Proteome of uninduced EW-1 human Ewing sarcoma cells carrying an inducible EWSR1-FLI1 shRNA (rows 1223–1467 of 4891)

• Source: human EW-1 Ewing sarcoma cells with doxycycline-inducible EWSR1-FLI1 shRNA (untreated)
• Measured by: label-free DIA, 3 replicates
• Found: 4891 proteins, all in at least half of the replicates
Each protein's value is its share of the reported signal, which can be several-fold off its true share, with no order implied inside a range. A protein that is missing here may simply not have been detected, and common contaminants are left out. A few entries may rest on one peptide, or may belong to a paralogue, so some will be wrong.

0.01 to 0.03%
• AFG3L2
• ALDH3A2
• APAF1
• ARF4
• ARFGAP2
• ARID1A
• ARPC3
• ASAP2
• ATAD3A
• ATP6V1C1
• BAX
• BCCIP
• BMS1
• BOD1L1
• CAMSAP2
• CAST
• CCDC86
• CCT6B
• CHD3
• CHMP4A
• CHMP4B
• CMBL
• CNN3
• COPE
• COPS2
• CRK
• CSNK2A2
• CSTF1
• CUL1
• CYRIA
• DCTPP1
• DDX54
• DHCR24
• DHX29
• DHX36
• DIMT1
• DNAJB4
• DNM2
• DNTTIP2
• DOCK10
• DPP8
• EHMT2
• EIF2B5
• EIF3K
• EIF4E
• ELOC
• EMSY
• FAF2
• FBXO38
• FLII
• GAR1
• GBP2
• GIGYF2
• GINS1
• GNAI3
• GNS
• GPATCH4
• HMGA2
• HNRNPH2
• IFIT3
• IK
• ILVBL
• IMPDH1
• ITPA
• KRT18
• LIG1
• LMTK2
• MCMBP
• MCTS1
• ME1
• MEMO1
• METAP1
• MLEC
• MOGS
• MRPS34
• MTAP
• MTCH2
• NADK2
• NAPA
• NCAPG
• NCLN
• NDUFA4
• NDUFA9
• NDUFS3
• NDUFV1
• NIFK
• NOC2L
• NOP14
• NSDHL
• NVL
• PABPN1
• PAFAH1B3
• PARP9
• PC
• PCDHGC4
• PDCD6
• PDRG1
• PEPD
• PGM3
• PGP
• PITPNA
• PITPNB
• PKN2
• PLXNB2
• PMPCB
• POLD1
• PPA2
• PPID
• PPT1
• PSME3
• PTPA
• RAB1A
• RAE1
• RAVER1
• RFC1
• RFC3
• RP2
• RPA2
• RPF2
• RPRD2
• SAP18
• SCAMP3
• SCFD1
• SEC23A
• SEC61G
• SGTA
• SH3GL1
• SHC1
• SNX2
• SPART
• SPTBN2
• SQLE
• SRSF2
• SSBP1
• STAG2
• STAT3
• STK10
• SYMPK
• TBCA
• TBCB
• TBCD
• TCEA1
• TECR
• TIPARP
• TJP1
• TM9SF3
• TMED9
• TMEM109
• TNPO3
• TNRC6A
• TOPBP1
• TUBGCP3
• TXN
• UBA6
• UBE2O
• UFD1
• UFM1
• UNC45A
• UTP4
• VAPB
• VASP
• WAPL
• WDR36
• YLPM1
• ZNF326
• ZZEF1

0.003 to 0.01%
• ACACA
• ADNP
• AGK
• ANKRA2
• BARD1
• BLMH
• BYSL
• CBX5
• COG6
• COLGALT1
• COPS3
• CPSF7
• CRKL
• CSK
• CUL3
• DAP3
• DDX50
• DDX56
• DNAAF5
• DNAJA3
• DNAJC2
• EDF1
• EIF2B3
• EPHX1
• FBLL1
• GLUL
• GNB1
• GRHPR
• HPDL
• HPRT1
• IDH3A
• INTS2
• KPNA1
• KPNA3
• LRRK2
• ME2
• MFGE8
• MPHOSPH10
• MRE11
• MRPL1
• NMT1
• NOL6
• NUP88
• OSBP
• PDAP1
• PDS5B
• PITRM1
• PLCG1
• PLRG1
• PMPCA
• POLR1G
• PPAT
• PRPH
• PRPS1
• PRXL2A
• PTCD3
• PTPN11
• PUS1
• RAB14
• RAB18
• RAB5C
• RFC5
• RIDA
• RPL7L1
• RPS27A
• SEPTIN6
• SLC7A5
• SRPRA
• SYNM
• TBXAS1
• THUMPD1
• TM9SF4
• TPD52L2
• UBE2M
• UBE2V2
• UGP2
• USP15
• VIRMA
• VWA8